CTHT_0051090, MAP kinase kinase-like protein, Chaetomium thermophilum [G0SDA6]

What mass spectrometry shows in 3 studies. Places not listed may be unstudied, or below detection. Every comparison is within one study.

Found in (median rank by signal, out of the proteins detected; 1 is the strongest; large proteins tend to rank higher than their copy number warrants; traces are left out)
mycelium — rank 870 of 3700 (1 study)
cultured cells — rank 1600 of 5000 (1 study)

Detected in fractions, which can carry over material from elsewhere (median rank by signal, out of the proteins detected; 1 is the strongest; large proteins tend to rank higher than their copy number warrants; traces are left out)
cultured cells, high-molecular-weight SEC fractions — rank 500 of 3000 (1 study)